# pfd-6 Probable prefoldin subunit 6, Caenorhabditis elegans

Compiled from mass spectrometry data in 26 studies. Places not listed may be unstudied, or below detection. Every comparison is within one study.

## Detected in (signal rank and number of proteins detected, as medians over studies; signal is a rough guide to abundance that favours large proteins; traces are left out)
- L4 larva  rank 830 of 6000 (1 study)
- whole animal  rank 900 of 4300 (3 studies, 770 to 1200)
- whole organism  rank 870 of 3800 (7 studies, 480 to 1200)
- whole body  rank 1000 of 5100 (8 studies, middle half 720 to 1200)
- embryo  rank 680 of 1900 (1 study)
- young adult  rank 1100 of 5200 (2 studies, 940 to 1300)
- gonad  rank 940 of 2500 (1 study)
- adult worm  rank 980 of 2100 (1 study)
- larva  rank 1300 of 3300 (1 study)
- dauer larva  rank 1300 of 3100 (1 study)
- whole worm  rank 930 of 1400 (1 study)
- intestine  rank 1100 of 2100 (1 study)
- gravid adult  rank 2300 of 3400 (1 study)

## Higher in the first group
- soluble fraction of lysate from non-synchronized hsp-17 deletion Caenorhabditis elegans heated at 37 °C; added Hsp17 vs no added chaperone: 1.8× (n=4)
- soluble fraction of lysate from non-synchronized hsp-17 deletion Caenorhabditis elegans heated at 37 °C; added Sip1 vs no added chaperone: 1.9× (n=4)
- whole adult C. elegans worms; day 5 vs day 1 of adulthood, wild type: 2.2× (n=4)

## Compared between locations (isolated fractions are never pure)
- Caenorhabditis elegans; gonad vs intestine, tissue pooled from five worms: 1.6× higher (n=4)
- Caenorhabditis elegans; gonad vs intestine: 9× higher (n=3)